CL 18:2_18:2_18:2_18:2

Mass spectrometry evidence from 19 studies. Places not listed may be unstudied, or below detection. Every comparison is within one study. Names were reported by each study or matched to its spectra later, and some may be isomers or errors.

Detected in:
- liver (Mus musculus) | 6 studies
- left ventricle (Homo sapiens) | 2 studies
- kidney (Mus musculus) | 2 studies
- white adipose tissue (Mus musculus) | 2 studies
- blood plasma (Homo sapiens) | 1 study
- cerebrospinal fluid (Homo sapiens) | 1 study
- adrenal gland (Mus musculus) | 1 study
- brain (Mus musculus) | 1 study
- brown adipose tissue (Mus musculus) | 1 study
- ear skin (Mus musculus) | 1 study
- eye (Mus musculus) | 1 study
- skeletal muscle (Mus musculus) | 1 study
- small intestine (Mus musculus) | 1 study
- testis (Mus musculus) | 1 study
- lung airways (Mus musculus) | 1 study
- heart (Mus musculus) | 1 study
- adipose tissue (Mus musculus) | 1 study
- liver tumor (Mus musculus) | 1 study
- bone marrow-derived macrophages (Mus musculus) | 1 study

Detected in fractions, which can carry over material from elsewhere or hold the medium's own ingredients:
- HEK293T cells, mitochondria (Homo sapiens) | 1 study
- frontal cortex, extracellular vesicles (Homo sapiens) | 1 study
- heart, mitochondria (Mus musculus) | 1 study

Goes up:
- LPS plus IFNγ vs untreated — bone marrow-derived macrophages from mice — 9.8x (n=4)
- Fads2 knockout vs wild type — eye of 8-10 week old male C57BL/6J mice — 2.1x (n=3)
- linoleic acid (50 µM, 72 h) vs BSA vehicle — mitochondria-enriched fractions from human HEK293T cells expressing doxycycline-induced NDUFA1-EGFP — 20x (n=6)
- Fads2 knockout vs wild type — skeletal muscle of 8-10 week old male C57BL/6J mice — 2x (n=3)
- Fads2 knockout vs wild type — testis of 8-10 week old male C57BL/6J mice — 7.6x (n=3)

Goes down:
- lauric acid-rich diet vs normal chow, both with vehicle — plasma of female mice with experimental autoimmune encephalomyelitis — 5.2x (n=9)
- hepatocyte-specific Fitm2 knockout vs floxed control — liver of chow-fed mice — 2.6x (n=5)